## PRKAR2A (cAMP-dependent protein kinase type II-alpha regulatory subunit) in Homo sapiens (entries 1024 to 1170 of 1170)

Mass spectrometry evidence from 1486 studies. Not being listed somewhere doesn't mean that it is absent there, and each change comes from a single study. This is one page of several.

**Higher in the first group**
* serum-free culture medium of human MDA-MB-231 breast cancer cells | palbociclib (7 days) vs DMSO | 1.7× (n=3)
* human MDA-MB-231BR breast cancer cells | Plasmax vs DMEM culture medium | quantified only in Plasmax (n=3)
* extracellular vesicles secreted by human MOLM-14 acute myeloid leukemia cells | 10 nM crenolanib plus 50 nM HPI-1 vs DMSO control | 1.3× (n=3)
* human iPSC-derived patterned motor neurons | differentiation time point 10 vs time point 1 | 3.9× (n=2)
* primary human myotubes differentiated in culture from skeletal muscle myoblasts in serum-free medium | day 10 vs day 1 of differentiation, with IGF1 | 1.8× (n=4)
* neural progenitor cells differentiated from human induced pluripotent stem cells vs human induced pluripotent stem cells | neural progenitor cells vs pluripotent stem cells | 2.2× (n=6)
* 3D neural stem cell spheroids derived from human SBAD2 iPSCs by neural induction vs human SBAD2 induced pluripotent stem cells | day 21 neural stem cells vs day 0 iPSCs | 1.8× (n=5)
* human PANC-1 pancreatic cancer cells | P3H1 siRNA vs control siRNA | 1.5× (n=3)
* pancreatic cells differentiated in vitro from human embryonic stem cell line HUES8 | day 59 duct-like organoids vs day 13 pancreatic progenitors | 1.3× (n=3)
* human PaTu-8902 pancreatic cancer cells | 500 nM brequinar (7 days) vs DMSO | 1.4× (n=3)
* human PaTu-8902 pancreatic cancer cells | 5 uM brequinar (7 days) vs DMSO | 1.8× (n=3)
* human PC3 prostate cancer cells vs human RWPE-1 benign prostate epithelial cells | PC3 prostate cancer cells vs benign RWPE-1 cells, both in MEM | 1.6× (n=3)
* single human PC3 prostate cancer cells | cisplatin-induced drug-resistant cells vs parental | 1.5× (n=72)
* human pluripotent stem cells differentiating into cerebral organoids | 8 days vs 0 min of differentiation | 1.3× (n=4)
* human SW620 colorectal cancer cells | oxaliplatin vs untreated, both with OGT knockdown | 1.8× (n=3)
* culture supernatant of human THP-1 cells | TNF plus cycloheximide (24 h) vs before treatment | 1.7× (n=4)
* human WI-38 fibroblast cells | aging vs control | 1.4×

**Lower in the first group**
* human A1847 ovarian cancer cells | dBET6-resistant vs parental | 1.7× (n=4)
* extracellular vesicles isolated from human amniotic fluid | term vs second trimester gestation | 1.9× (n=6)
* primary B cells isolated from human peripheral blood and cultured | EBV infection (2 days) vs uninfected | 1.5× (n=3)
* primary B cells isolated from human peripheral blood and cultured | EBV infection (4 days) vs uninfected | 2× (n=3)
* primary B cells isolated from human peripheral blood and cultured | EBV infection (7 days) vs uninfected | 2.2× (n=3)
* primary B cells isolated from human peripheral blood and cultured | EBV infection (14 days) vs uninfected | 2.3× (n=3)
* primary B cells isolated from human peripheral blood and cultured | EBV infection (28 days) vs uninfected | 2.3× (n=3)
* sorted CD14++CD16- classical blood monocytes of adults | ARDS vs healthy control | 4.6× (n=4)
* extracellular vesicles isolated from the interstitium of human colon tissue | colon tumour vs non-tumour mucosa | 2.4× (n=10)
* microdissected parenchymal regions of pancreas from pancreatic ductal adenocarcinoma patients | neoplastic parenchyma vs histologically healthy acinar parenchyma | 1.7× (n=9)
* human HT-29 colorectal adenocarcinoma cells | 25 µM mitragynine (24 h) vs DMSO vehicle | quantified only in vehicle control (n=5)
* human HT-29 colorectal adenocarcinoma cells | 50 µM mitragynine (24 h) vs DMSO vehicle | quantified only in vehicle control (n=5)
* human induced pluripotent stem cells 201B7 vs human dermal fibroblasts HDF1388 in culture | iPSC 201B7 vs parental dermal fibroblasts | 3.7× (n=3)
* lung tissue of non-small cell lung cancer patients | lung tumor vs normal tumor-adjacent tissue | 1.7× (n=25)
* primary non-small cell lung tumours from patients | squamous cell carcinoma vs adenocarcinoma | 1.7× (n=24)
* hSYN1::dTomato-positive cells FACS-sorted from telencephalic organoids grown from human H9 dual reporter stem cells | day 120 vs day 40 in hSYN1::dTomato+ neurons | 1.5× (n=3)
* laser-microdissected cells from formalin-fixed prostate tissue of a patient with signet ring cell carcinoma | signet ring carcinoma cells vs non-cancerous epithelial cells | 1.6× (n=3)

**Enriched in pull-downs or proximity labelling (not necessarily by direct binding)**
* streptavidin pull-downs of biotinylated proteins from human cells expressing APEX constructs | APEX-KCNK3 pull-down vs YFP or empty-vector control | quantified only in APEX-KCNK3 (n=3)
* anti-V5 nanobody pull-downs from Toxoplasma gondii ME49-infected human foreskin fibroblasts | V5-MOSPD2 pull-down vs untagged control pull-down | quantified only in V5-MOSPD2 bait (n=2)
* poly(A) RNA-bound proteins from mitochondria isolated from 4-thiouridine-labelled human HEK293e cells | UV crosslinked vs non-crosslinked | quantified only in crosslinked (n=3)
* streptavidin pull-downs of biotinylated proteins from human HEK293 cells expressing BioID2 fusions | nsp1-BioID2 pull-down vs BioID2-HA control pull-down | 9.9× (n=2)
* streptavidin pull-downs of biotinylated proteins from human HEK293 cells | APEX2-CFTR WT pull-down vs non-transfected cells | 13× (n=3)
* streptavidin pull-downs of biotinylated proteins from human HEK293 Flp-In T-REx cells | BioID2-RPA3 pull-down vs parental cells without bait, untreated | quantified only in RPA3 untreated (n=3)
* anti-FLAG pull-downs of mitochondria from human HEK293 Flp-In T-REx cells | FLAG-TOM20 pull-down vs control pull-down | 2× (n=4)
* anti-FLAG pull-downs from human HEK293 cells | wild-type PKA C alpha pull-down vs negative control | 340× (n=2)
* human 293T cells expressing APEX2 alone or APEX2-tagged ER exit site components | APEX2-SEC13 vs APEX2 alone, in parental cells | quantified only in PAR SEC13 (n=4)
* human 293T cells expressing APEX2 alone or APEX2-tagged ER exit site components | APEX2-SEC13 vs APEX2 alone, in TECPR2 mutant cells | quantified only in MUT SEC13 (n=4)
* human 293T cells expressing APEX2 alone or APEX2-tagged ER exit site components | APEX2-SEC24A vs APEX2 alone, in TECPR2 mutant cells | quantified only in MUT SEC24A (n=4)
* human 293T cells expressing APEX2 alone or APEX2-tagged ER exit site components | APEX2-SEC31A vs APEX2 alone, in TECPR2 mutant cells | quantified only in MUT SEC31A (n=4)
* streptavidin pull-downs from human HEK293T cells | miniTurbo-CSNK1G1 (30 min biotin) vs miniTurbo-V5 alone (60 min biotin) | quantified only in CK1γ1 bait (n=3)
* immunoprecipitates from human HEK293T cells | anti-GFP vs anti-IgG pull-down, cells expressing GFP | 3.9× (n=3)
* immunoprecipitates from human HEK293T cells | anti-GFP vs anti-IgG pull-down, cells expressing GFP-SPP | 2.8× (n=3)
* immunoprecipitates from human HEK293T cells | anti-GFP vs anti-IgG pull-down, cells expressing mRFP-Q74 and GFP | 2× (n=3)
* Strep-Tactin pull-downs from human HEK293T cells | AKAP2 pull-down vs empty vector pull-down | 330× (n=3)
* anti-FLAG pull-downs from mitochondria of human HEK293T cells | TOMM22-FLAG pull-down vs empty vector pull-down, both after tBu-PhoX crosslinking | 6.4× (n=5)
* anti-GFP pull-downs from human HEK293T cells transfected with GFP constructs | BBS4-GFP pull-down vs GFP alone | quantified only in BBS4 bait (n=4)
* anti-GFP pull-downs from human HEK293T cells transfected with GFP constructs | BBS6-GFP pull-down vs GFP alone | quantified only in BBS6 bait (n=4)
* centrosome-bait immunoprecipitates from iPSC-derived human neural stem cells (day 15) | CDK5RAP2 pull-down vs no-antibody control, DMSO-treated | quantified only in CDK5RAP2 DMSO (n=4)
* centrosome-bait immunoprecipitates from iPSC-derived human neural stem cells (day 15) | CEP63 pull-down vs no-antibody control, DMSO-treated | quantified only in CEP63 DMSO (n=4)
* centrosome-bait immunoprecipitates from iPSC-derived human neural stem cells (day 15) | CDK5RAP2 pull-down vs no-antibody control, both nocodazole-treated | quantified only in CDK5RAP2 nocodazole (n=4)
* centrosome-bait immunoprecipitates from iPSC-derived human neurons (day 40) | CDK5RAP2 pull-down vs no-antibody control | quantified only in CDK5RAP2 (n=4)
* RIME pull-downs from human MCF-7 cells | TRIM24 pull-down vs IgG | quantified only in MCF-7 TRIM24 (n=4)
* anti-MFN2 immunoprecipitations from human MShef11 embryonic stem cells vs anti-IgG control immunoprecipitations from human MShef11 embryonic stem cells | MFN2 pull-down vs IgG control pull-down, in wild-type cells | 2.4× (n=3)
* anti-EVI1 immunoprecipitates from nuclear lysates of human MUTZ3 cells vs IgG control immunoprecipitates from nuclear lysates of human MUTZ3 cells | EVI1 IP vs IgG IP, in 4x PLASS control cells | quantified only in EVI1 IP PLASS (n=3)
* anti-EVI1 immunoprecipitates from nuclear lysates of human MUTZ3 cells vs IgG control immunoprecipitates from nuclear lysates of human MUTZ3 cells | EVI1 IP vs IgG IP, in 4x PLDLS cells | quantified only in EVI1 IP PLDLS (n=3)
* APEX2 proximity-labelling streptavidin pull-downs from human U2OS Flp-In T-REx cells expressing mitochondria-anchored FRB-FIS1 | APEX2-ULK1-K46I vs APEX2 alone, both tethered to mitochondria | 3.7× (n=3)

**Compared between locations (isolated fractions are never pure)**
* Homo sapiens | primary adipocytes vs stromal vascular fraction | 2.3× higher (n=7)
* guanidine-HCl extracts of thoracic aortic aneurysm tissue from patients | anion exchange late peak vs protein extract | 2.5× higher (n=3)
* guanidine-HCl extracts of thoracic aortic aneurysm tissue from patients | anion exchange early peak vs protein extract | 4× higher (n=3)
* guanidine-HCl extracts of thoracic aortic aneurysm tissue from patients | heparin cation exchange peak vs protein extract | 3.6× lower (n=4)
* Homo sapiens CD4+ T cells | nucleus vs cytosol, resting cells | 2.5× lower (n=3)
* Homo sapiens CD4+ T cells | membrane/organelle fraction vs cytosol, resting cells | 1.6× lower (n=3)
* microdissected layers of human developing neocortex | cortical plate vs ventricular zone | 2.4× higher (n=4, technical repeats)
* Homo sapiens | embryonic stem cells vs foreskin fibroblasts | 1.6× lower (n=3)
* laser-microdissected epithelial cells from human fallopian tube lesions and high-grade serous carcinoma | FOXJ1-positive vs FOXJ1-negative epithelium | 1.6× higher (n=25)
* Homo sapiens | fibroblasts vs iPSCs | 2.6× higher (n=3)
* Homo sapiens | foreskin fibroblasts vs H9 embryonic stem cells | 1.9× higher (n=3)
* Homo sapiens | foreskin fibroblasts vs HS980 embryonic stem cells | 1.8× higher (n=3)
* Homo sapiens | HCT116 vs HCT15 cells, both with BSA vehicle | 1.5× lower (n=6)
* Homo sapiens | hepatic stellate cells vs hepatocytes | 3.4× lower (n=3)
* Homo sapiens | HepG2 cells vs PH5CH hepatocytes | 2.1× higher (n=3)
* Homo sapiens | HLE cells vs PH5CH hepatocytes | 1.9× higher (n=3)
* Homo sapiens | HT-29 cells vs iPSCs | 2.3× higher (n=3)
* Homo sapiens | HUVECs vs iPSCs | 3.1× higher (n=3)
* Homo sapiens | hiPS cells vs HEK293 cells, both carrying inducible KRAB-dCas9 | 2.3× lower (n=3)
* Homo sapiens | KURAMOCHI vs OVSAHO cells | quantified only in OVSAHO (n=6)
* Homo sapiens | KURAMOCHI vs NIHOVCAR3 cells | quantified only in NIHOVCAR3 (n=6)
* Homo sapiens | KURAMOCHI vs CAOV3 cells | quantified only in CAOV3 (n=6)
* Homo sapiens | liver sinusoidal endothelial cells vs hepatocytes | 3.9× lower (n=3)
* extracellular vesicles from human MDA-MB-231 breast cancer cells | MoVes vs small EVs | 1.7× lower (n=3)
* Homo sapiens | hSYN1::dTomato+ neurons vs SOX2::EGFP+ progenitors at day 40 | 1.7× higher (n=3)
* Homo sapiens | hSYN1::dTomato+ neurons vs SOX2::EGFP+ progenitors at day 60 | 1.3× higher (n=3)
* Homo sapiens | PC3 vs 22RV1 cells, both vehicle controls in full medium | 2.2× higher (n=2)
* Homo sapiens | RKO cells vs iPSCs | 1.9× higher (n=3)
* Homo sapiens | SCC-25 cells vs HSC-6 cells | 3× lower (n=3)
* Homo sapiens | skull vs pelvis | 1.7× higher (n=15)
* Homo sapiens | subacromial bursa vs supraspinatus tendon | 1.6× higher (n=7)
* Homo sapiens | whole adipose tissue vs stromal vascular fraction | 1.6× higher (n=7)
* laser-microdissected formalin-fixed post-mortem human brain tissue | white matter vs cortex in control brain | 2.4× lower (n=3)

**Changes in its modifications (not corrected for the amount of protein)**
* K280 acetylation (P13861): human HAP1 cells | HDAC3 knockout with catalytically inactive HDAC3 vs wild type | 1.5× lower (n=3)
* S395 phosphorylation (P13861): human RPE-1 retinal pigment epithelial cells | DYRK1A(WT)-SFB overexpression vs parental | 1.8× higher (n=4)
* S395 phosphorylation (P13861): human RPE-1 retinal pigment epithelial cells | kinase-dead DYRK1A(K188R)-SFB vs wild-type DYRK1A-SFB overexpression | 2.4× lower (n=4)
* S58 phosphorylation (P13861): human BT-474 cells | 10% serum (10 min) vs untreated | 2× higher (n=4)
* S58 phosphorylation (P13861): human cardiac myocytes (HCM) in culture | 10% serum (10 min) vs untreated | 4.7× higher (n=4)
* S58 phosphorylation (P13861): human DLD-1 cells | 10% serum (10 min) vs untreated | 4.3× higher (n=4)
* S58 phosphorylation (P13861): human HaCaT cells | 10% serum (10 min) vs untreated | 2.9× higher (n=4)
* S58 phosphorylation (P13861): human HepG2 cells | 10% serum (10 min) vs untreated | 2.6× higher (n=4)
* S58 phosphorylation (P13861): human MIA PaCa-2 cells | 10% serum (10 min) vs untreated | 2× higher (n=4)
* S58 phosphorylation (P13861): human ML-1 cells | 10% serum (10 min) vs untreated | 2.2× higher (n=4)
* S58 phosphorylation (P13861): human OVCAR5 ovarian cancer cells | cisplatin for 24 h vs untreated, V5-CT45 cells | 1.9× lower (n=4)
* S58 phosphorylation (P13861): differentiated human SGBS adipocytes at day 12 | 2 µM rosiglitazone vs solvent control | 4.8× higher (n=4)
* S58 phosphorylation (P13861): human SW-480 colorectal adenocarcinoma cells | LB-100 (4 µM, 12 h) vs untreated | 3× higher (n=4)
* S78 phosphorylation (P13861): human ACHN kidney cancer cells with RICTOR shRNA vs human ACHN kidney cancer cells with scrambled shRNA | RICTOR shRNA vs scrambled shRNA, both after ionizing irradiation | 5.3× higher (n=4)
* S78 phosphorylation (P13861): washed blood platelets from healthy adult volunteers | CRP-XL (10 µg/ml, 5 min) vs resting | 1.4× lower (n=5)
* S78 phosphorylation (P13861): left ventricle myocardium of adult humans | advanced heart failure vs non-failing control | 1.8× lower (n=8)
* S78 phosphorylation (P13861): human MIA PaCa-2 pancreatic cancer cells | MRTX1257 (24 h) vs DMSO | 2.9× higher (n=4)
* S78 phosphorylation (P13861): human OVCAR5 ovarian cancer cells | cisplatin for 24 h vs untreated, V5 control cells | 3.7× higher (n=4)
* S78 phosphorylation (P13861): human OVCAR5 ovarian cancer cells | cisplatin for 24 h vs untreated, V5-CT45 cells | 4.7× higher (n=4)
* S78 phosphorylation (P13861): human retinal pigment epithelial cells | okadaic acid vs untreated | 1.4× lower (n=3)
* S78 phosphorylation (P13861): human RPE-1 retinal pigment epithelial cells | DYRK1A(WT)-SFB overexpression vs parental | 1.3× higher (n=4)
* S78 phosphorylation (P13861): human RPE-1 retinal pigment epithelial cells | kinase-dead DYRK1A(K188R)-SFB vs wild-type DYRK1A-SFB overexpression | 1.3× lower (n=4)
* S78 phosphorylation (P13861): differentiated human SGBS adipocytes at day 12 | 2 µM rosiglitazone vs solvent control | 2.4× higher (n=4)
* S78 and/or S80 phosphorylation (P13861): human Jurkat T cells | activation for 6 h vs unstimulated | 2.2× lower (n=3)
* S80 phosphorylation (P13861): human ACHN kidney cancer cells with RICTOR shRNA vs human ACHN kidney cancer cells with scrambled shRNA | RICTOR shRNA vs scrambled shRNA, both after ionizing irradiation | 5.4× higher (n=4)
* S80 phosphorylation (P13861): left ventricle myocardium of adult humans | advanced heart failure vs non-failing control | 1.9× lower (n=8)
* S80 phosphorylation (P13861): human MIA PaCa-2 pancreatic cancer cells | MRTX1257 (24 h) vs DMSO | 1.7× higher (n=4)
* S80 phosphorylation (P13861): human OVCAR5 ovarian cancer cells | cisplatin for 24 h vs untreated, V5 control cells | 3.6× higher (n=4)
* S80 phosphorylation (P13861): human OVCAR5 ovarian cancer cells | cisplatin for 24 h vs untreated, V5-CT45 cells | 4.6× higher (n=4)
* S80 phosphorylation (P13861): human retinal pigment epithelial cells | okadaic acid vs untreated | 1.4× lower (n=3)
* S80 phosphorylation (P13861): human RPE-1 retinal pigment epithelial cells | DYRK1A(WT)-SFB overexpression vs parental | 1.3× higher (n=4)
* S80 phosphorylation (P13861): human RPE-1 retinal pigment epithelial cells | kinase-dead DYRK1A(K188R)-SFB vs wild-type DYRK1A-SFB overexpression | 1.4× lower (n=4)
* S80 phosphorylation (P13861): differentiated human SGBS adipocytes at day 12 | 2 µM rosiglitazone vs solvent control | 2.4× higher (n=4)
* S80 phosphorylation (P13861): human SW837 colorectal cancer cells | MRTX1257 (24 h) vs DMSO | 1.7× higher (n=4)
* S80 phosphorylation (P13861): human SW837 colorectal cancer cells | MRTX1257 (72 h) vs DMSO | 2.5× higher (n=4)
* S99 phosphorylation (P13861): human 5637 bladder cancer cells | hypoxia and glucose deprivation vs normoxia and glucose-replete | 2.1× higher (n=3)
* S99 phosphorylation (P13861): left ventricle myocardium of adult humans | advanced heart failure vs non-failing control | 1.6× lower (n=8)
* S99 phosphorylation (P13861): human MCF7 breast cancer cells | long-term estrogen-deprived (LTED) vs parental, both serum-starved and unstimulated | 2.3× lower (n=3)
* S99 phosphorylation (P13861): human MM.1S multiple myeloma cells | z-VAD-FMK added to carfilzomib vs carfilzomib alone | 1.7× lower (n=3)
* S99 phosphorylation (P13861): human OVCAR5 ovarian cancer cells | cisplatin for 24 h vs untreated, V5 control cells | 2.2× higher (n=4)
* S99 phosphorylation (P13861): human retinal pigment epithelial cells | USP7 inhibitor (2 h) vs untreated | 1.4× lower (n=3)
* S99 phosphorylation (P13861): human retinal pigment epithelial cells | USP7 inhibitor (4 h) vs untreated | 1.5× lower (n=2)
* S99 phosphorylation (P13861): human retinal pigment epithelial cells | okadaic acid vs untreated | 1.7× lower (n=3)
* S99 phosphorylation (P13861): human RPE1 epithelial cells | DYRK1B-SFB overexpression (doxycycline, 36 h) vs DYRK1B control line | 1.7× higher (n=2)
* S99 phosphorylation (P13861): human RPE-1 retinal pigment epithelial cells | kinase-dead DYRK1A(K188R)-SFB vs wild-type DYRK1A-SFB overexpression | 1.5× lower (n=4)
* S99 phosphorylation (P13861): differentiated human SGBS adipocytes at day 12 | 2 µM rosiglitazone vs solvent control | 3.2× higher (n=4)
* S99 phosphorylation (P13861): differentiated human SGBS adipocytes at day 12 vs human SGBS preadipocytes | differentiated adipocytes (solvent) vs preadipocytes | 1.7× higher (n=4)
* S99 phosphorylation (P13861): human SW837 colorectal cancer cells | MRTX1257 (24 h) vs DMSO | 1.4× higher (n=4)
* T54 phosphorylation (P13861): human cardiac myocytes (HCM) in culture | 10% serum (10 min) vs untreated | 2.4× higher (n=4)
* T54 phosphorylation (P13861): human DLD-1 cells | 10% serum (10 min) vs untreated | 1.9× higher (n=4)
* Y352 phosphotyrosine (P13861): orthotopic xenograft tumours of human HPAF-II pancreatic cancer cells in NSG mice | ETC-159 (56 h) vs vehicle | 2.2× lower (n=5)